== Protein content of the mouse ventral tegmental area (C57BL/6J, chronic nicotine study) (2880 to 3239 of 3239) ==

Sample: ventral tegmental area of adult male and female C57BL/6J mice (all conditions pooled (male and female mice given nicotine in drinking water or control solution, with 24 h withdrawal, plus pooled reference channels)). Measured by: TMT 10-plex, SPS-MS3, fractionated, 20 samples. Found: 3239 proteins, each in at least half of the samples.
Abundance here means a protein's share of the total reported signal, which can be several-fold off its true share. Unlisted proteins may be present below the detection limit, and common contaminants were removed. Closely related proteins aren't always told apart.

gene_name	accession	amount (ppm)	seen_in
Ccdc88a	Q5SNZ0	17	20/20
Nagk	Q9QZ08	17	10/20
Ezr	P26040	17	20/20
Mms19	Q9D071	17	20/20
Scrn2	Q8VCA8	17	20/20
Dnajc12	Q9R022	17	20/20
Slc29a1	Q9JIM1	17	20/20
Fam98a	Q3TJZ6	17	20/20
Smpd3	Q9JJY3	17	20/20
Atp6ap2	Q9CYN9	17	20/20
Scyl1	Q9EQC5	17	20/20
Rgs17	Q9QZB0	17	20/20
U2surp	Q6NV83	17	10/20
Becn1	O88597	17	20/20
Chm	Q9QXG2	17	20/20
Zdhhc20/Zdhhc2	Q5Y5T1	17	10/20
Enpp2	Q9R1E6	17	20/20
Cpped1	Q8BFS6	16	20/20
Hdac6	Q9Z2V5	16	10/20
Tnpo1	Q8BFY9	16	20/20
Trappc9	Q3U0M1	16	20/20
Tubgcp2	Q921G8	16	20/20
Camsap2	Q8C1B1	16	20/20
Skt	A2AQ25	16	20/20
Asap2	Q7SIG6	16	20/20
Gdpgp1	Q3TLS3	16	20/20
Oxnad1	Q8VE38	16	20/20
Timm22	Q9CQ85	16	20/20
Lrp1b	Q9JI18	16	20/20
Pptc7	Q6NVE9	16	20/20
Eif1ax/Eif1a	Q8BMJ3	16	10/20
Kyat3	Q71RI9	16	20/20
Apbb1	Q9QXJ1	16	20/20
Ppip5k2/Ppip5k1	Q6ZQB6	16	20/20
Entpd2	O55026	16	20/20
Cirbp	P60824	16	10/20
Nlgn3	Q8BYM5	16	20/20
RtcA	Q9D7H3	16	20/20
Brca2	P97929	16	20/20
Hmgn3	Q9DCB1	16	20/20
Emd	O08579	16	20/20
Nipa1	Q8BHK1	16	20/20
Ago2	Q8CJG0	16	20/20
Lclat1	Q3UN02	16	20/20
Esyt2	Q3TZZ7	16	20/20
Get1	Q8K0D7	16	10/20
Katnal1	Q8K0T4	16	20/20
Bola2	Q8BGS2	16	20/20
Ufl1	Q8CCJ3	16	20/20
Tmub1	Q9JMG3	16	20/20
Usp53	P15975	16	10/20
Micos13	Q8R404	16	20/20
Srp14	P16254	16	20/20
P33monox	Q9DBN4	15	20/20
Bcl2l2	P70345	15	20/20
Slc4a8	Q8JZR6	15	20/20
Pnpla6	Q3TRM4	15	20/20
Arhgef10	Q8C033	15	20/20
Shd	O88834	15	20/20
Kcnd3	Q9Z0V1	15	20/20
Akap10	O88845	15	20/20
Ryr2	E9Q401	15	10/20
Kpna1	Q60960	15	20/20
Slc6a4	Q60857	15	20/20
Ccdc91	Q9D8L5	15	20/20
Map6d1	Q14BB9	15	20/20
Agfg2	Q80WC7	15	20/20
Vps39	Q8R5L3	15	20/20
Astn1	Q61137	15	20/20
Nudcd2	Q9CQ48	15	10/20
Slc12a9	Q99MR3	15	20/20
Fyttd1	Q91Z49	15	20/20
Klc4	Q9DBS5	15	10/20
Vti1a	O89116	15	20/20
Clcn3	P51791	15	10/20
Atp2c1	Q80XR2	15	20/20
Acap2	Q6ZQK5	15	20/20
Ranbp3	Q9CT10	15	20/20
Smc3	Q9CW03	15	20/20
Snap29	Q9ERB0	15	10/20
Ppp6r2	Q8R3Q2	15	20/20
Dnajb1	Q9QYJ3	15	20/20
Smad4	P97471	15	20/20
Ache	P21836	15	20/20
Anp32e	P97822	14	20/20
Stx16	Q8BVI5	14	20/20
Stat3	P42227	14	20/20
Gjc2	Q8BQU6	14	10/20
Agap2	Q3UHD9	14	20/20
Phf5a	P83870	14	10/20
Rpl37	Q9D823	14	10/20
Clpb	Q60649	14	20/20
Begain	Q68EF6	14	20/20
Pbrm1	Q8BSQ9	14	20/20
Gmppb	Q8BTZ7	14	20/20
Mrpl10	Q3TBW2	14	20/20
Mrps35	Q8BJZ4	14	20/20
Pdp1	Q3UV70	14	10/20
Micos10	Q7TNS2	14	20/20
Tpd52l1	O54818	14	10/20
Dab2ip	Q3UHC7	14	20/20
Cpeb2/Cpeb3/Cpeb4	Q812E0	14	20/20
Tnks1bp1	P58871	14	20/20
Ugt8	Q64676	14	20/20
Cntnap4	Q99P47	14	20/20
Alyref/Alyref2	O08583	14	20/20
Efr3a	Q8BG67	14	20/20
Fbxo22	Q78JE5	14	10/20
Snx16	Q8C080	14	20/20
Rdh13	Q8CEE7	14	20/20
Dzank1	Q8C008	14	10/20
Abhd11	Q8K4F5	14	10/20
Dock7	Q8R1A4	14	20/20
Itch	Q8C863	13	20/20
Cluh	Q5SW19	13	20/20
Gas7	Q60780	13	20/20
Stard10	Q9JMD3	13	20/20
Gigyf2	Q6Y7W8	13	16/20
Gc	P21614	13	20/20
Otud7b	B2RUR8	13	20/20
Mrpl39	Q9JKF7	13	20/20
Rln3	Q8CHK2	13	20/20
Myl9	Q9CQ19	13	20/20
Ptgr3	Q8BGC4	13	20/20
Slc27a2	O35488	13	20/20
Nptxr	Q99J85	13	20/20
Cfap418	Q3UJP5	13	20/20
Zfyve1	Q810J8	13	10/20
Npl	Q9DCJ9	13	20/20
Cdc16	Q8R349	13	20/20
Hectd1	Q69ZR2	13	20/20
Sub1	P11031	13	10/20
Cdc42ep1	Q91W92	13	10/20
Pik3r1	P26450	13	20/20
Aida	Q8C4Q6	13	20/20
Nlgn4l	B0F2B4	13	10/20
Phldb1	Q6PDH0	13	20/20
Snw1	Q9CSN1	13	20/20
Umps	P13439	12	20/20
Lsm8	Q6ZWM4	12	20/20
Ogfr	Q99PG2	12	10/20
Tmem126a	Q9D8Y1	12	20/20
Gfra2	O08842	12	20/20
Cd59a	O55186	12	20/20
Scpep1	Q920A5	12	20/20
Usp10	P52479	12	20/20
Cnot1	Q6ZQ08	12	20/20
Marchf5	Q3KNM2	12	20/20
Pex5	O09012	12	20/20
Cdc5l	Q6A068	12	10/20
Slc13a5	Q67BT3	12	20/20
Shank1	D3YZU1	12	20/20
Smcr8	Q3UMB5	12	10/20
Ano8	Q6PB70	12	20/20
Cpne7	Q0VE82	12	20/20
Tmco1	Q921L3	12	20/20
Ptbp1/Ptbp3	P17225	12	20/20
Acads	Q07417	12	10/20
Vps36	Q91XD6	12	20/20
Dock4	P59764	12	20/20
Slc43a2	Q8CGA3	12	10/20
Dnajb6	O54946	12	10/20
Pigk	Q9CXY9	12	10/20
Pomgnt2	Q8BW41	12	20/20
Arpin	Q9D0A3	12	10/20
Naa10/Naa11	Q9QY36	11	20/20
Cacng8	Q8VHW2	11	20/20
Ttyh3	Q6P5F7	11	10/20
Tnc	Q80YX1	11	13/20
Sel1l	Q9Z2G6	11	20/20
Eif2a	Q8BJW6	11	20/20
Hdac1	O09106	11	10/20
Spcs2	Q9CYN2	11	20/20
Elavl3	Q60900	11	20/20
Ttc38	A3KMP2	11	20/20
Rnf40	Q3U319	11	20/20
Tubg1/Tubg2	P83887	11	20/20
Ubr1	O70481	11	10/20
Lsm6	P62313	11	10/20
Npc1	O35604	11	20/20
Rad50	P70388	11	20/20
Syt6	Q9R0N8	11	20/20
Man2c1	Q91W89	11	20/20
Uap1	Q91YN5	11	20/20
Pym1	Q8CHP5	11	10/20
Tm9sf3	Q9ET30	11	10/20
Tspyl4	Q8VD63	11	20/20
Dhrs3	O88876	11	10/20
Ndufaf1	Q9CWX2	11	10/20
Gabra3	P26049	11	10/20
Ppp1r3f	Q9JIG4	11	20/20
Cenpe	Q6RT24	10	20/20
Rpl36	P47964	10	20/20
Tceal3	Q8R0A5	10	10/20
Slc25a24	Q8BMD8	10	10/20
Erc1	Q99MI1	10	10/20
Htatsf1	Q8BGC0	10	10/20
Sphk2	Q9JIA7	10	10/20
Muc19	Q6JHY2	10	20/20
Atg5	Q99J83	10	20/20
Sardh	Q99LB7	10	20/20
Slc39a6	Q8C145	10	10/20
Dpm1	O70152	10	10/20
Sarm1	Q6PDS3	10	10/20
Necab1	Q8BG18	10	20/20
Ngly1	Q9JI78	10	10/20
Mlycd	Q99J39	10	20/20
Ttll12	Q3UDE2	10	10/20
Nck2	O55033	10	10/20
Rims2	Q9EQZ7	10	10/20
Ap1s1	P61967	10	10/20
Ccz1	Q8C1Y8	10	20/20
Iba57	Q8CAK1	10	20/20
Luc7l3	Q5SUF2	10	12/20
Hax1	O35387	10	20/20
Pfkfb2	P70265	9.9	20/20
Pigs	Q6PD26	9.9	20/20
Mrps31	Q61733	9.9	10/20
Pars2	Q8CFI5	9.9	20/20
Phactr1	Q2M3X8	9.9	10/20
Ripor1	Q68FE6	9.8	20/20
Enpp4	Q8BTJ4	9.8	10/20
Ppp1r13b	Q62415	9.8	20/20
Cspg4	Q8VHY0	9.7	20/20
Matk	P41242	9.7	20/20
Cert1	Q9EQG9	9.7	10/20
Cmtm4	Q8CJ61	9.6	20/20
Lama2	Q60675	9.6	10/20
Mavs	Q8VCF0	9.5	20/20
Inf2	Q0GNC1	9.5	20/20
Nudcd1	Q6PIP5	9.5	20/20
Asic1	Q6NXK8	9.4	20/20
Kcnq2	Q9Z351	9.3	10/20
Pitpnm2	Q6ZPQ6	9.3	10/20
Pnoc	Q64387	9.3	20/20
Chmp7	Q8R1T1	9.2	20/20
Apc	Q61315	9.2	20/20
Myadm	O35682	9.2	20/20
Mug1/Mug2	P28665	9.2	10/20
Cad	B2RQC6	9.1	20/20
Adck1	Q9D0L4	9	10/20
Abcf3	Q8K268	9	10/20
Tspan7	Q62283	9	11/20
Gcat	O88986	9	20/20
Podxl2	Q8CAE9	9	20/20
Gfod1/Gfod2	Q3UHD2	9	20/20
Gnal	Q8CGK7	9	20/20
Septin10	Q8C650	8.9	10/20
Uprt	B1AVZ0	8.9	10/20
Nup188	Q6ZQH8	8.9	20/20
Cyld	Q80TQ2	8.8	20/20
Acsl4	Q9QUJ7	8.8	10/20
Arl1	P61211	8.7	10/20
Pcbd2	Q9CZL5	8.7	10/20
Pick1	Q62083	8.6	20/20
Lpp	Q8BFW7	8.5	20/20
Triap1	Q9D8Z2	8.4	10/20
Fam91a1	Q3UVG3	8.4	10/20
Rmc1	Q8VC42	8.3	20/20
Cfdp1	O88271	8.2	10/20
Ubxn1	Q922Y1	8.2	11/20
Ttc19	Q8CC21	8.2	10/20
Pelo	Q80X73	8.2	20/20
Diaph1	O08808	8.2	20/20
Fbxl20/Fbxl2	Q9CZV8	8.1	20/20
Tex2	Q6ZPJ0	8.1	20/20
Arih2	Q9Z1K6	8.1	20/20
Ppp4r4	Q8C0Y0	8	10/20
Lama4	P97927	8	10/20
Sdhaf4	Q8BTE0	7.9	20/20
Nenf	Q9CQ45	7.9	20/20
Coa6	Q8BGD8	7.9	20/20
Cda	P56389	7.8	16/20
Cacna1a	P97445	7.7	20/20
Robo1	O89026	7.7	20/20
Galnt6	Q8C7U7	7.6	20/20
Pgm2	Q7TSV4	7.5	10/20
Chmp2a	Q9DB34	7.5	10/20
Hectd3	Q3U487	7.5	20/20
Glipr2	Q9CYL5	7.4	20/20
Egfr	Q01279	7.3	11/20
Sorbs2	Q3UTJ2	7.3	20/20
Bbs2	Q9CWF6	7.2	10/20
Lingo1	Q9D1T0	7.2	20/20
Mrps18b	Q99N84	7.2	10/20
Ptpn1	P35821	7.1	19/20
Commd4	Q9CQ02	7.1	20/20
Tnfrsf21	Q9EPU5	7.1	20/20
Abtb3	Q6GQW0	7.1	17/20
Gucy1a1	Q9ERL9	7	10/20
Uck1	P52623	7	11/20
Cyp2s1	Q9DBX6	7	20/20
Olfm3	P63056	6.9	20/20
Miga2	Q8BK03	6.9	20/20
Celf6/Celf4	Q7TN33	6.9	10/20
Arpp21	Q9DCB4	6.8	20/20
Cab39l	Q9DB16	6.8	20/20
Cacna1e	Q61290	6.6	20/20
Pdlim5	Q8CI51	6.6	10/20
Pde8a	O88502	6.6	20/20
Abcb10	Q9JI39	6.6	20/20
Kcnd2	Q9Z0V2	6.6	10/20
Sephs1	Q8BH69	6.5	20/20
Nlrx1	Q3TL44	6.5	10/20
Klhdc7a	A2APT9	6.5	10/20
Ccdc43	Q9CR29	6.4	10/20
Zyg11b	Q3UFS0	6.1	10/20
Slmap	Q3URD3	6.1	10/20
Recql5	Q8VID5	6.1	16/20
Phospho1	Q8R2H9	6.1	20/20
Focad	A2AKG8	6	20/20
Gtpbp1	O08582	6	20/20
Ubac1	Q8VDI7	5.9	20/20
Rufy1	Q8BIJ7	5.8	20/20
Son	Q9QX47	5.8	10/20
Rab15	Q8K386	5.8	10/20
Grb10	Q60760	5.7	20/20
Ilvbl	Q8BU33	5.6	10/20
Aprt	P08030	5.6	10/20
Stx6	Q9JKK1	5.6	10/20
Armcx3	Q8BHS6	5.5	20/20
Fkbp15	Q6P9Q6	5.4	20/20
Spg21	Q9CQC8	5.4	20/20
Fam114a2	Q8VE88	5.3	20/20
Lman1	Q9D0F3	5.1	10/20
Xxylt1	Q3U4G3	5.1	10/20
Ube4a	E9Q735	4.9	10/20
Zfr	O88532	4.8	10/20
Lpcat4	Q6NVG1	4.8	20/20
Mrpl1	Q99N96	4.7	10/20
Prpf40a	Q9R1C7	4.5	10/20
Birc6	O88738	4.5	10/20
Spag1	Q80ZX8	4.4	20/20
Ube2e2/Ube2e3	Q91W82	4.4	20/20
Trappc10	Q3TLI0	4.4	20/20
Ehbp1	Q69ZW3	4.3	10/20
Slc7a3	P70423	4.2	10/20
Ptk2b	Q9QVP9	4.1	10/20
Ube2j1	Q9JJZ4	4.1	20/20
Vps28	Q9D1C8	4.1	10/20
Ubr3	Q5U430	3.9	18/20
Abl2	Q4JIM5	3.9	20/20
Scrib	Q80U72	3.9	20/20
Rpe	Q8VEE0	3.9	19/20
Anpep	P97449	3.8	10/20
Snrk	Q8VDU5	3.6	15/20
Efl1	Q8C0D5	3.6	10/20
Gprasp1	Q5U4C1	3.4	20/20
Os9	Q8K2C7	3.3	10/20
Ccdc38	Q8CDN8	3.1	20/20
Mtrex	Q9CZU3	2.8	20/20
Thnsl2	Q80W22	2.7	10/20
Elp4	Q9ER73	2.7	20/20
Tinagl1	Q99JR5	2.6	20/20
Gria3	Q9Z2W9	2.4	10/20
Heatr5b	Q8C547	2.4	20/20
Gpr151	Q7TSN6	1.8	10/20
Smad2/Smad3/Smad9	Q62432	1.8	10/20
Mrpl28	Q9D1B9	1.5	10/20
Hmbs	P22907	1.3	10/20